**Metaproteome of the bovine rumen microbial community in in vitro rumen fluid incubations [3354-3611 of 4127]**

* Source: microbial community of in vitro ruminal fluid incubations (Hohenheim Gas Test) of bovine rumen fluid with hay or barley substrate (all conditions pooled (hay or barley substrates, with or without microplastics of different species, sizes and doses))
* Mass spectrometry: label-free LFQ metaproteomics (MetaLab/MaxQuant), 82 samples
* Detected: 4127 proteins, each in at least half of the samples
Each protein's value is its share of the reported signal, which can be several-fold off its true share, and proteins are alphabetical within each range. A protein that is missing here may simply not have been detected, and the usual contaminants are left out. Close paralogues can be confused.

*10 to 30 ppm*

| id | protein name |
| --- | --- |
| MGYG000290013_00200 | Ornithine carbamoyltransferase |
| MGYG000290034_01124 | Elongation factor Tu |
| MGYG000290040_00984 | DNA-binding protein HU |
| MGYG000290066_02009 | Elongation factor G |
| MGYG000290072_01774 | Formate-dependent phosphoribosylglycinamide formyltransferase |
| MGYG000290109_01237 | 2-oxoglutarate oxidoreductase subunit KorA |
| MGYG000290116_01116 | Chaperone SurA |
| MGYG000290121_01136 | TonB-dependent receptor P3 |
| MGYG000290134_00453 | 2-oxoglutarate oxidoreductase subunit KorA |
| MGYG000290151_00393 | Thermostable beta-glucosidase B |
| MGYG000290151_01369 | 50S ribosomal protein L4 |
| MGYG000290157_01534 | Protein translocase subunit SecD |
| MGYG000290229_00099 | Pyruvate, phosphate dikinase |
| MGYG000290229_02054 | hypothetical protein |
| MGYG000290237_01756 | Tol-Pal system protein TolQ |
| MGYG000290238_01901 | hypothetical protein |
| MGYG000290256_01335 | hypothetical protein |
| MGYG000290273_02015 | Lon protease |
| MGYG000290306_00602 | hypothetical protein |
| MGYG000290316_00706 | Ribosome-recycling factor |
| MGYG000290316_00903 | Phosphoglycerate kinase |
| MGYG000290352_02295 | Phosphoglycerate kinase |
| MGYG000290386_00631 | Elongation factor Tu |
| MGYG000290422_00941 | Solute-binding protein |
| MGYG000290430_00076 | hypothetical protein |
| MGYG000290476_01433 | hypothetical protein |
| MGYG000290500_00647 | NADP-specific glutamate dehydrogenase |
| MGYG000290501_00893 | hypothetical protein |
| MGYG000290558_00774 | DNA-binding protein HU |
| MGYG000290570_01391 | putative manganese-dependent inorganic pyrophosphatase |
| MGYG000290578_01942 | Uracil phosphoribosyltransferase |
| MGYG000290604_00837 | hypothetical protein |
| MGYG000290632_00386 | Glutamine-binding periplasmic protein |
| MGYG000290632_01134 | Glutaconyl-CoA decarboxylase subunit gamma |
| MGYG000290646_02374 | putative protein |
| MGYG000290664_01994 | 50S ribosomal protein L17 |
| MGYG000290670_01633 | Glutaconyl-CoA decarboxylase subunit gamma |
| MGYG000290769_01524 | Cell division coordinator CpoB |
| MGYG000290772_01933 | 50S ribosomal protein L22 |
| MGYG000290800_00379 | hypothetical protein |
| MGYG000290846_02601 | hypothetical protein |
| MGYG000290846_02602 | hypothetical protein |
| MGYG000290919_00740 | hypothetical protein |
| MGYG000290924_01105 | NADP-reducing hydrogenase subunit HndC |
| MGYG000290945_00837 | Protein translocase subunit SecA |
| MGYG000290958_00706 | hypothetical protein |
| MGYG000290965_01248 | DNA-directed RNA polymerase subunit beta |
| MGYG000290969_01249 | hypothetical protein |
| MGYG000290975_02225 | NAD(P)-specific glutamate dehydrogenase |
| MGYG000290984_00528 | Phosphoenolpyruvate carboxykinase (ATP) |
| MGYG000290984_01889 | Alcohol dehydrogenase |
| MGYG000291038_00312 | 1,4-dihydroxy-2-naphthoyl-CoA synthase |
| MGYG000291038_01489 | hypothetical protein |
| MGYG000291089_01425 | hypothetical protein |
| MGYG000291119_02092 | Outer membrane protein 40 |
| MGYG000291121_00599 | hypothetical protein |
| MGYG000291126_00718 | Phosphoglycerate kinase |
| MGYG000291147_01579 | 30S ribosomal protein S11 |
| MGYG000291154_00041 | hypothetical protein |
| MGYG000291154_00274 | Protein translocase subunit SecD |
| MGYG000291154_01196 | hypothetical protein |
| MGYG000291171_03255 | Ion-translocating oxidoreductase complex subunit B |
| MGYG000291172_00790 | 4-hydroxy-tetrahydrodipicolinate synthase |
| MGYG000291172_02495 | Cell division protein FtsZ |
| MGYG000291189_00108 | Cyclodextrin-binding protein |
| MGYG000291227_01680 | TonB-dependent receptor P26 |
| MGYG000291250_01589 | hypothetical protein |
| MGYG000291312_00839 | Succinate--CoA ligase |
| MGYG000291334_01607 | 50S ribosomal protein L10 |
| MGYG000291350_00661 | 50S ribosomal protein L7/L12 |
| MGYG000291361_00074 | Fructose-bisphosphate aldolase |
| MGYG000291375_00918 | Multiple sugar-binding periplasmic receptor ChvE |
| MGYG000291375_00999 | Phosphate propanoyltransferase |
| MGYG000291378_00035 | hypothetical protein |
| MGYG000291387_01456 | Bifunctional purine biosynthesis protein PurH |
| MGYG000291404_00863 | hypothetical protein |
| MGYG000291427_01837 | Large-conductance mechanosensitive channel |
| MGYG000291449_01403 | hypothetical protein |
| MGYG000291477_00871 | hypothetical protein |
| MGYG000291484_00941 | hypothetical protein |
| MGYG000291536_01584 | Threonine--tRNA ligase |
| MGYG000291563_00451 | Chemotaxis protein CheA |
| MGYG000291574_00479 | hypothetical protein |
| MGYG000291574_01772 | Polyribonucleotide nucleotidyltransferase |
| MGYG000291574_02134 | 30S ribosomal protein S3 |
| MGYG000291624_01320 | hypothetical protein |
| MGYG000291629_00202 | hypothetical protein |
| MGYG000291645_01227 | DNA polymerase I |
| MGYG000291673_00992 | hypothetical protein |
| MGYG000291689_00190 | hypothetical protein |
| MGYG000291689_01148 | hypothetical protein |
| MGYG000291713_00680 | Elongation factor G |
| MGYG000291732_00249 | TonB-dependent receptor SusC |
| MGYG000291769_01924 | TonB-dependent receptor SusC |
| MGYG000291783_00096 | 50S ribosomal protein L14 |
| MGYG000291790_01241 | Uptake hydrogenase large subunit |
| MGYG000291798_00213 | hypothetical protein |
| MGYG000291829_00771 | DNA-binding protein HU |
| MGYG000291905_01803 | Pyruvate, phosphate dikinase |
| MGYG000291918_00919 | Pyruvate, phosphate dikinase |
| MGYG000291936_02796 | hypothetical protein |
| MGYG000291989_01635 | Transcription termination/antitermination protein NusA |
| MGYG000291999_00631 | TonB-dependent receptor P39 |
| MGYG000292004_00097 | Elongation factor Tu |
| MGYG000292008_00302 | Oxaloacetate decarboxylase alpha chain |
| MGYG000292008_01400 | Valine--tRNA ligase |
| MGYG000292011_00256 | Enolase |
| MGYG000292089_01807 | 50S ribosomal protein L6 |
| MGYG000292108_00389 | hypothetical protein |
| MGYG000292132_01595 | Glyceraldehyde-3-phosphate dehydrogenase |
| MGYG000292133_00217 | hypothetical protein |
| MGYG000292164_00343 | hypothetical protein |
| MGYG000292185_01668 | Rubrerythrin |
| MGYG000292197_00058 | 50S ribosomal protein L29 |
| MGYG000292197_02747 | Putative universal stress protein |
| MGYG000292224_00495 | TonB-dependent receptor P39 |
| MGYG000292224_00658 | Ion-translocating oxidoreductase complex subunit G |
| MGYG000292233_00081 | D-galactose-binding periplasmic protein |
| MGYG000292268_01674 | UDP-glucose 4-epimerase |
| MGYG000292306_00735 | 30S ribosomal protein S19 |
| MGYG000292331_00423 | TonB-dependent receptor P3 |
| MGYG000292343_02379 | NADP-dependent malic enzyme |
| MGYG000292356_02598 | TonB-dependent receptor P3 |
| MGYG000292367_01876 | DNA-directed RNA polymerase subunit alpha |
| MGYG000292388_00471 | Pur operon repressor |
| MGYG000292404_01704 | Propionyl-CoA:succinate CoA transferase |
| MGYG000292463_01504 | hypothetical protein |
| MGYG000292466_00219 | Phosphoglycerate kinase |
| MGYG000292505_01609 | DNA-directed RNA polymerase subunit alpha |
| MGYG000292505_01803 | hypothetical protein |
| MGYG000292528_00853 | Transketolase |
| MGYG000292528_01506 | hypothetical protein |
| MGYG000292546_01888 | Dihydroorotate dehydrogenase B (NAD(+)), electron transfer subunit |
| MGYG000292553_00346 | Outer membrane protein 41 |
| MGYG000292553_00349 | 2-oxoglutarate oxidoreductase subunit KorA |
| MGYG000292662_01435 | hypothetical protein |
| MGYG000292664_00018 | Pyruvate, phosphate dikinase |
| MGYG000292689_00883 | hypothetical protein |
| MGYG000292689_01474 | hypothetical protein |
| MGYG000292699_02058 | Aspartate--tRNA(Asp/Asn) ligase |
| MGYG000292704_02554 | hypothetical protein |
| MGYG000292705_00357 | D-tagatose-1,6-bisphosphate aldolase subunit GatY |
| MGYG000292705_01868 | ABC transporter periplasmic-binding protein YtfQ |
| MGYG000292712_00804 | hypothetical protein |
| MGYG000292722_01824 | TonB-dependent receptor P3 |
| MGYG000292727_01558 | 30S ribosomal protein S7 |
| MGYG000292735_00359 | Phosphoglycerate kinase |
| MGYG000292791_01731 | Elongation factor Tu |
| MGYG000292800_02478 | hypothetical protein |
| MGYG000292820_00112 | 50S ribosomal protein L18 |
| MGYG000292874_00964 | hypothetical protein |
| MGYG000292878_02350 | Multiple sugar-binding periplasmic receptor ChvE |
| MGYG000292912_00585 | Twitching mobility protein |
| MGYG000292930_01479 | Adaptive-response sensory-kinase SasA |
| MGYG000292940_01391 | hypothetical protein |
| MGYG000293013_00536 | Glycogen synthase |
| MGYG000293065_00266 | TonB-dependent receptor P26 |
| MGYG000293107_01317 | 50S ribosomal protein L30 |
| MGYG000293142_00547 | Ribosome-recycling factor |
| MGYG000293205_00996 | TonB-dependent receptor P26 |
| MGYG000293270_01542 | hypothetical protein |
| MGYG000293304_00020 | Pyruvate:ferredoxin oxidoreductase |
| MGYG000293314_00335 | Adenylosuccinate lyase |
| MGYG000293376_01564 | 60 kDa chaperonin |
| MGYG000293414_01886 | Methylmalonyl-CoA mutase large subunit |
| MGYG000293432_00841 | hypothetical protein |
| MGYG000293435_01207 | V-type ATP synthase alpha chain |
| MGYG000293473_01221 | Elongation factor G |
| MGYG000293533_02049 | hypothetical protein |
| MGYG000293549_00276 | 50S ribosomal protein L18 |
| MGYG000293556_00231 | Phosphoribosylaminoimidazole-succinocarboxamide synthase |
| MGYG000293598_01768 | Rubrerythrin-1 |
| MGYG000293631_01268 | 50S ribosomal protein L18 |
| MGYG000293658_01421 | 30S ribosomal protein S4 |
| MGYG000293668_00479 | Dihydroxy-acid dehydratase |
| MGYG000293698_01839 | GMP synthase [glutamine-hydrolyzing] |
| MGYG000293704_01499 | 30S ribosomal protein S15 |
| MGYG000293704_01931 | Pyruvate, phosphate dikinase |
| MGYG000293726_02497 | Putative ABC transporter substrate-binding protein YesO |
| MGYG000293746_01552 | hypothetical protein |
| MGYG000293802_00204 | 30S ribosomal protein S1 |
| MGYG000293849_01059 | Reverse rubrerythrin-1 |
| MGYG000293912_01692 | Outer membrane porin protein |
| MGYG000293939_00828 | ATP synthase subunit alpha |
| MGYG000293958_03404 | hypothetical protein |
| MGYG000293962_00063 | Phosphoenolpyruvate carboxykinase (ATP) |
| MGYG000293970_01040 | O-acetylserine sulfhydrylase |
| MGYG000293970_01597 | Cysteine--tRNA ligase |
| MGYG000293998_01076 | hypothetical protein |
| MGYG000293999_00534 | Phosphoserine aminotransferase |
| MGYG000294022_00125 | 30S ribosomal protein S4 |
| MGYG000294058_01135 | hypothetical protein |
| MGYG000294060_00845 | hypothetical protein |
| MGYG000294060_01993 | hypothetical protein |
| MGYG000294105_01862 | hypothetical protein |
| MGYG000294118_00683 | TonB-dependent receptor P3 |
| MGYG000294130_00093 | Cell division protein FtsZ |
| MGYG000294143_02609 | hypothetical protein |
| MGYG000294145_00661 | PTS-dependent dihydroxyacetone kinase, dihydroxyacetone-binding subunit DhaK |
| MGYG000294193_01522 | Crotonobetainyl-CoA reductase |
| MGYG000294202_00212 | D-galactose-binding periplasmic protein |
| MGYG000294239_00214 | TonB-dependent receptor SusC |
| MGYG000294243_01630 | Pyruvate, phosphate dikinase |
| MGYG000294257_00041 | Tol-Pal system protein TolQ |
| MGYG000294314_00353 | hypothetical protein |
| MGYG000294391_01113 | hypothetical protein |
| MGYG000294467_01141 | hypothetical protein |
| MGYG000294486_00529 | Glucokinase |
| MGYG000294544_01923 | Aldose 1-epimerase |
| MGYG000294584_02008 | Phosphoglucomutase |
| MGYG000294601_01002 | Fructose-bisphosphate aldolase |
| MGYG000294614_01207 | Twitching mobility protein |
| MGYG000294639_01207 | Fructose-bisphosphate aldolase |
| MGYG000294687_01214 | Fructose-bisphosphate aldolase class 2 |
| MGYG000294722_00093 | Aminopeptidase C |
| MGYG000294726_00779 | hypothetical protein |
| MGYG000294743_01315 | hypothetical protein |
| MGYG000294752_00995 | SusD-like protein P2 |
| MGYG000294752_01147 | SusD-like protein |
| MGYG000294761_01611 | DNA-directed RNA polymerase subunit beta |
| MGYG000294767_02264 | Carbohydrate acetyl esterase/feruloyl esterase |
| MGYG000294770_01503 | Fructose-bisphosphate aldolase |
| MGYG000294774_00916 | UDP-N-acetylmuramoyl-L-alanyl-D-glutamate--2,6-diaminopimelate ligase |
| MGYG000294783_00442 | hypothetical protein |
| MGYG000294808_01330 | Ribose import binding protein RbsB |
| MGYG000294808_01988 | L-fucose isomerase |
| MGYG000294840_00996 | Ribose import binding protein RbsB |
| MGYG000294844_01015 | hypothetical protein |
| MGYG000294861_01992 | hypothetical protein |
| MGYG000294865_00045 | Rubrerythrin |
| MGYG000294873_00595 | 60 kDa chaperonin |
| MGYG000294874_00454 | 50S ribosomal protein L13 |
| MGYG000294881_01937 | putative ABC transporter ATP-binding protein YbiT |
| MGYG000294896_00857 | Protein translocase subunit SecA |
| MGYG000294911_00757 | hypothetical protein |
| MGYG000294943_00622 | Phosphate acetyltransferase |
| MGYG000294964_01194 | 2-dehydro-3-deoxy-D-gluconate 5-dehydrogenase |
| MGYG000294983_01545 | NADPH dehydrogenase |
| MGYG000295002_00605 | Galactokinase |
| MGYG000295002_01340 | TonB-dependent receptor P39 |
| MGYG000295036_01013 | Glyceraldehyde-3-phosphate dehydrogenase A |
| MGYG000295045_00218 | hypothetical protein |
| MGYG000295114_00009 | Dihydroneopterin aldolase |
| MGYG000295124_00317 | O-acetylserine sulfhydrylase |
| MGYG000295128_01840 | 30S ribosomal protein S1 |
| MGYG000295133_01948 | 30S ribosomal protein S2 |
| MGYG000295159_00575 | hypothetical protein |
| MGYG000295184_00773 | Alanine--tRNA ligase |
| MGYG000295273_00705 | ATP synthase subunit c |
| MGYG000295286_01991 | hypothetical protein |
| MGYG000295356_01719 | Leucine--tRNA ligase |
| MGYG000295379_01690 | L-rhamnose isomerase |
| MGYG000295398_00121 | Carbohydrate diacid regulator |
| MGYG000295455_00041 | putative Hsp20 family chaperone |
| MGYG000295539_01484 | Glyceraldehyde-3-phosphate dehydrogenase A |
| MGYG000295541_00421 | hypothetical protein |
| MGYG000295561_00875 | Protein translocase subunit SecD |
| MGYG000295568_00855 | hypothetical protein |